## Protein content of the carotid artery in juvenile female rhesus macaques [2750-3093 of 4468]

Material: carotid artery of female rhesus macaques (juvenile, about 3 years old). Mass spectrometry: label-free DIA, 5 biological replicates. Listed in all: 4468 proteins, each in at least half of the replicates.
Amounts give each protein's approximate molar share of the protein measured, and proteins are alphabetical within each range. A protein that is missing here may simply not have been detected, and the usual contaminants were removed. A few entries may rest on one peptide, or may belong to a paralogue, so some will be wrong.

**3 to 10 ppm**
id	protein_name
A0A0H4LVG9	Immunglobulin light chain variable region
A0A1D5Q2M3	
A0A1D5Q3M7	
A0A1D5Q4G3	
A0A1D5Q4L1	
A0A1D5Q4R2	
A0A1D5Q851	
A0A1D5Q8H0	
A0A1D5Q950	
A0A1D5Q9F0	
A0A1D5QA61	
A0A1D5QAC7	
A0A1D5QC93	
A0A1D5QED4	
A0A1D5QEX4	
A0A1D5QG32	
A0A1D5QH55	
A0A1D5QKA9	
A0A1D5QKM8	
A0A1D5QKS0	
A0A1D5QL47	
A0A1D5QLD7	
A0A1D5QNU0	
A0A1D5QPV5	
A0A1D5QTB6	
A0A1D5QUF7	
A0A1D5R039	
A0A1D5R143	
A0A1D5R1D9	
A0A1D5R1Y1	
A0A1D5R3Z0	
A0A1D5R6A0	
A0A1D5R6C2	
A0A1D5RCI9	
A0A1D5RD87	
A0A1D5RFP2	
A0A1D5RG25	
A0A1D5RHG2	
A0A1D5RK01	
ABCD1	ATP binding cassette subfamily D member 1
ABI2	Abl interactor 2
ACSM3	medium-chain acyl-CoA ligase
ACTL6A	Actin-like protein 6A
ADAMTSL3	ADAMTS like 3
ADAR	Double-stranded RNA-specific adenosine deaminase
ADO	2-aminoethanethiol dioxygenase
AGFG1	Arf-GAP domain and FG repeat-containing protein 1
AGRN	Agrin
AIMP2	Aminoacyl tRNA synthase complex-interacting multifunctional protein 2
AKT1	RAC-alpha serine/threonine-protein kinase
AKT1S1	AKT1 substrate 1
ALDH16A1	Aldehyde dehydrogenase family 16 member A1
ALDH18A1	Delta-1-pyrroline-5-carboxylate synthase
ALOX15	Arachidonate 15-lipoxygenase
ANKRD13A	Ankyrin repeat domain-containing protein 13A
ANO6	Anoctamin
AOX1	aldehyde oxidase
AP3M1	AP-3 complex subunit mu-1
AP3S1	AP-3 complex subunit sigma-1
ARF5	ADP-ribosylation factor
ARHGEF2	Rho guanine nucleotide exchange factor 2
ASRGL1	Isoaspartyl peptidase/L-asparaginase
BCAS3	BCAS3 microtubule associated cell migration factor
BCLAF1	BCL2 associated transcription factor 1
BICD2	BICD cargo adaptor 2
BOLA2B	BolA-like protein 2
BORCS5	BLOC-1-related complex subunit 5
BPHL	Biphenyl hydrolase like
BRD4	Bromodomain containing 4
BTF3L4	Transcription factor BTF3
BVES	Popeye domain-containing protein 1
CASP6	Caspase-6
CBX1	Chromobox 1
CCDC124	Coiled-coil domain containing 124
CD14	Monocyte differentiation antigen CD14
CD22	Myelin-associated glycoprotein
CD276	CD276 antigen
CDC5L	Cell division cycle 5-like protein
CDH5	Cadherin-5
CELF2	CUGBP Elav-like family member 2
CHMP2A	Charged multivesicular body protein 2A
COBLL1	Cordon-bleu WH2 repeat protein like 1
COG2	Conserved oligomeric Golgi complex subunit 2
COMMD7	COMM domain containing 7
COPS5	COP9 signalosome complex subunit 5
COQ6	Ubiquinone biosynthesis monooxygenase COQ6, mitochondrial
COQ9	Ubiquinone biosynthesis protein
CORO1A	Coronin
CPSF6	Cleavage and polyadenylation specificity factor subunit 6
CPSF7	Cleavage and polyadenylation specificity factor subunit 7
CSNK2A2	Casein kinase II subunit alpha
CTNNBL1	Beta-catenin-like protein 1
CYB5R2	NADH-cytochrome b5 reductase
CYGB	Cytoglobin
CYP20A1	Cytochrome P450 family 20 subfamily A member 1
CYTH3	Cytohesin 3
DBT	Dihydrolipoamide acetyltransferase component of pyruvate dehydrogenase complex
DCAF8	Peroxisomal biogenesis factor 19
DDR2	Discoidin domain-containing receptor 2
DENND4C	DENN domain containing 4C
DHDH	Trans-1,2-dihydrobenzene-1,2-diol dehydrogenase
DIP2C	Disco-interacting protein 2 homolog C
DNAJB2	DnaJ heat shock protein family (Hsp40) member B2
DNAJB5	DnaJ heat shock protein family (Hsp40) member B5
drb	MHC class II antigen
DUSP23	Dual specificity protein phosphatase 23
ECI2	Delta(3)-Delta(2)-enoyl-CoA isomerase
ECPAS	Proteasome adapter and scaffold protein ECM29
EGK_00298	Rho guanine nucleotide exchange factor 10-like protein
EGK_00637	Phosphopantothenate--cysteine ligase
EGK_01461	Spectrin alpha chain, erythrocytic 1
EGK_01828	Sushi domain-containing protein
EGK_02132	Translin-associated protein X
EGK_03995	Rabenosyn, RAB effector
EGK_04303	CAP-Gly domain-containing protein
EGK_04922	Secreted phosphoprotein 24
EGK_05020	Peroxidasin
EGK_05556	Ig-like domain-containing protein
EGK_05989	Dr1-associated corepressor
EGK_08067	Kinesin-like protein KIF1C
EGK_08824	Phosphoinositide phospholipase C
EGK_09066	N-sulfoglucosamine sulfohydrolase
EGK_10696	IRG-type G domain-containing protein
EGK_11933	Carboxylic ester hydrolase
EGK_12030	Large ribosomal subunit protein uL6
EGK_12814	Copine-2
EGK_12965	AP-1 complex subunit gamma
EGK_13448	WD repeat domain phosphoinositide-interacting protein 2
EGK_14008	Mitochondrial-processing peptidase subunit beta
EGK_14023	Nicotinamide phosphoribosyltransferase
EGK_14672	ATP-binding cassette sub-family F member 1
EGK_16678	Stabilin-1
EGK_16711	Aminopeptidase
EGK_18257	Cell cycle control protein
EIF2B1	Translation initiation factor eIF2B subunit alpha
EIF3M	Eukaryotic translation initiation factor 3 subunit M
EMC1	ER membrane protein complex subunit 1
ENPP4	Bis(5'-adenosyl)-triphosphatase ENPP4
EOGT	EGF domain-specific O-linked N-acetylglucosamine transferase
EPHB4	Ephrin type-B receptor 4
ERO1A	ERO1-like protein alpha
EXOC4	Exocyst complex component Sec8
EXPH5	Exophilin 5
F6QL86	
F6RBD0	
F6S7L7	
F6SMC2	
F6SP91	
F6TNZ1	
F6WCD0	
F6WI08	
F6WJ86	
F6WW12	
F6XFW0	
F7AGC5	
F7AS65	
F7BA50	
F7EEB8	
F7ERK5	
F7FVD5	
F7GVL8	
F7HET5	
F7HKB4	
F7HQR3	
FAF1	Fas associated factor 1
FCN3	Ficolin-3 isoform 1
FMNL2	Formin like 2
FN3K	protein-ribulosamine 3-kinase
FOLR2	Folate receptor beta
FTO	Alpha-ketoglutarate-dependent dioxygenase FTO
G3BP2	Ras GTPase-activating protein-binding protein 2
G7MIC8	
G7MS36	
G7MVQ3	
G7N9A1	
GAA	Lysosomal alpha-glucosidase
GABARAPL2	Gamma-aminobutyric acid receptor-associated protein-like 2
GALNT2	Polypeptide N-acetylgalactosaminyltransferase
GART	Trifunctional purine biosynthetic protein adenosine-3
GBP1	Interferon-induced guanylate-binding protein 1
GFUS	GDP-L-fucose synthase
GLB1	Beta-galactosidase
GLG1	Golgi apparatus protein 1
GNPDA2	Glucosamine-6-phosphate isomerase
GOLT1B	Golgi transport 1B
GPLD1	Phosphatidylinositol-glycan-specific phospholipase D
GPM6B	Glycoprotein M6B
GRN	Progranulin
GSK3B	Glycogen synthase kinase-3 beta
GTF2A1	Ral transcription factor IIA subunit 1
GUK1	Guanylate kinase
HACE1	E3 ubiquitin-protein ligase HACE1
HIKESHI	Protein Hikeshi
HPCAL1	Hippocalcin-like protein 1
HSPA13	Heat shock 70 kDa protein 13
IGFBP2	Insulin-like growth factor-binding protein 2
IKBKG	NF-kappa-B essential modulator
IL17D	Interleukin 17D
INPP4A	Inositol polyphosphate-4-phosphatase type I A
ITGB3	Integrin beta
ITM2B	Integral membrane protein 2
ITPA	Inosine triphosphate pyrophosphatase
JAGN1	Protein jagunal homolog 1
KCTD10	Potassium channel tetramerization domain containing 10
KIFBP	KIF-binding protein
LETM1	Mitochondrial proton/calcium exchanger protein
LLGL1	Lethal(2) giant larvae protein homolog 1
LMAN2L	Lectin, mannose binding 2 like
LOC106995287	Vacuolar fusion protein CCZ1 homolog
LOC714226	Uncharacterized protein
LPIN1	phosphatidate phosphatase
LSM6	U6 snRNA-associated Sm-like protein LSm6
LUC7L	LUC7 like
MAP1S	Microtubule-associated protein 1S
MAP2K3	mitogen-activated protein kinase kinase
MAP2K6	mitogen-activated protein kinase kinase
MAP4	Microtubule-associated protein
ME2	Malic enzyme
MECR	Enoyl-[acyl-carrier-protein] reductase, mitochondrial
MLYCD	Malonyl-CoA decarboxylase, mitochondrial
MMP23	Matrix metalloproteinase-23
MPP7	MAGUK p55 subfamily member 7
MPST	Sulfurtransferase
MRPS11	Small ribosomal subunit protein uS11m
MTCH1	Mitochondrial carrier homolog 1
MTFR1L	Mitochondrial fission regulator
MTMR6	Myotubularin related protein 6
MVK	Mevalonate kinase
MYG1	MYG1 exonuclease
MYL6B	Myosin light chain 6B
NCS1	Neuronal calcium sensor 1
ND4	NADH-ubiquinone oxidoreductase chain 4
NDUFB1	NADH dehydrogenase [ubiquinone] 1 beta subcomplex subunit 1
NDUFV3	NADH:ubiquinone oxidoreductase subunit V3
NHERF1	Na(+)/H(+) exchange regulatory cofactor NHE-RF1
NIBAN2	Protein Niban 2
NRAS	small monomeric GTPase
NRBP1	Nuclear receptor-binding protein
NT5C3B	5'-nucleotidase
NUB1	NEDD8 ultimate buster 1
OAS3	2'-5'-oligoadenylate synthase 3
OGT	UDP-N-acetylglucosamine--peptide N-acetylglucosaminyltransferase 110 kDa subunit
OPLAH	5-oxoprolinase
OSGEP	N(6)-L-threonylcarbamoyladenine synthase
PAPSS1	Bifunctional 3'-phosphoadenosine 5'-phosphosulfate synthase 1
PCNA	DNA sliding clamp PCNA
PCOLCE2	Procollagen C-endopeptidase enhancer 2
PDE5A	Phosphodiesterase
PDGFRB	Platelet-derived growth factor receptor beta
PDHX	Dihydrolipoamide acetyltransferase component of pyruvate dehydrogenase complex
PDS5A	PDS5 cohesin associated factor A
PELO	Protein pelota homolog
PFDN4	Prefoldin subunit 4
PHLDB1	Pleckstrin homology-like domain family B member 1
PI4K2A	4-hydroxy-2-oxoglutarate aldolase, mitochondrial
PITRM1	Presequence protease, mitochondrial
PLAA	Phospholipase A-2-activating protein
PLEKHA1	Pleckstrin homology domain containing A1
PLIN4	Perilipin 4
PLXNB2	Plexin-B2
PMM2	Phosphomannomutase
POLR1B	Tubulin--tyrosine ligase
PPP1R2	Protein phosphatase 1 regulatory inhibitor subunit 2
PPP1R3D	Protein phosphatase 1 regulatory subunit
PPP4C	Serine/threonine-protein phosphatase
PREB	Prolactin regulatory element-binding protein
PRKAG1	5'-AMP-activated protein kinase subunit gamma-1
PRKCA	Protein kinase C
PRKCH	Protein kinase C
PROS1	Vitamin K-dependent protein S
PRUNE1	Exopolyphosphatase PRUNE1
PRUNE2	Protein prune homolog 2
PTCD2	Pentatricopeptide repeat-containing protein 2, mitochondrial
PTGES3L	Alanyl-tRNA editing protein Aarsd1
PTK2	Focal adhesion kinase 1
RAB10	small monomeric GTPase
RAB11FIP5	Rab11 family-interacting protein 5
RAB13	Ras-related protein Rab-13
RAB31	RAB31, member RAS onco family
RAB3GAP1	Rab3 GTPase-activating protein catalytic subunit
RAB8B	small monomeric GTPase
RANBP2	E3 SUMO-protein ligase RanBP2
RDH5	Retinol dehydrogenase 5
RER1	Protein RER1
RETSAT	All-trans-retinol 13,14-reductase
REXO2	Oligoribonuclease, mitochondrial
RHEB	GTP-binding protein Rheb
RIC8A	Synembryn
RNF114	E3 ubiquitin-protein ligase RNF114
RPA3	Replication protein A 14 kDa subunit
RTN4IP1	NAD(P)H oxidoreductase RTN4IP1, mitochondrial
S100A16	Protein S100
SCAMP3	Secretory carrier-associated membrane protein
SCARA5	Scavenger receptor class A member 5
SCFD1	Sec1 family domain-containing protein 1
SCG2	Secretogranin-2
SCOC	Short coiled-coil protein
SEC62	Translocation protein SEC62
SEC63	Translocation protein SEC63 homolog
SHMT2	Serine hydroxymethyltransferase
SLAIN2	SLAIN motif family member 2
SLC44A1	Choline transporter-like protein
SLK	non-specific serine/threonine protein kinase
SLTM	SAFB-like transcription modulator
SNRNP40	U5 small nuclear ribonucleoprotein 40 kDa protein
SPECC1	Sperm antigen with calponin homology and coiled-coil domains 1
SPTLC1	Serine palmitoyltransferase 1
SSC5D	Soluble scavenger receptor cysteine-rich domain-containing protein SSC5D
STAMBP	STAM-binding protein
STK26	Serine/threonine-protein kinase 26
STK39	non-specific serine/threonine protein kinase
SUPT16H	FACT complex subunit
TBC1D15	TBC1 domain family member 15
TBC1D5	TBC1 domain family member 5
TDRD15	Tudor domain containing 15
TFAM	Transcription factor A, mitochondrial
THOP1	Thimet oligopeptidase
TMEM35A	Novel acetylcholine receptor chaperone
TMX2	Thioredoxin-related transmembrane protein 2
TMX3	Protein disulfide-isomerase TMX3
TNPO2	Transportin 2
TNS3	Tensin 3
TOMM20	Mitochondrial import receptor subunit TOM20 homolog
TPD52	Tumor protein D52
TRIM16	RING-type E3 ubiquitin transferase
TRIM25	E3 ubiquitin/ISG15 ligase TRIM25
TTLL12	Tubulin--tyrosine ligase-like protein 12
TUBGCP4	Gamma-tubulin complex component
TWSG1	Twisted gastrulation BMP signaling modulator 1
UBE3A	Ubiquitin-protein ligase E3A
UBE3C	Ubiquitin-protein ligase E3C
UBR4	Ubiquitin protein ligase E3 component n-recognin 4
UBXN6	UBX domain-containing protein 6
UCHL5	ubiquitinyl hydrolase 1
UROD	Uroporphyrinogen decarboxylase
VAMP7	Vesicle-associated membrane protein 7
VASN	Vasorin
VKORC1L1	vitamin-K-epoxide reductase (warfarin-sensitive)
VPS26B	VPS26, retromer complex component B
WARS2	Tryptophan--tRNA ligase, mitochondrial
WASHC5	WASH complex subunit 5
YKT6	Synaptobrevin homolog YKT6
ZFYVE21	Zinc finger FYVE-type containing 21
ZSCAN18	Zinc finger and SCAN domain containing 18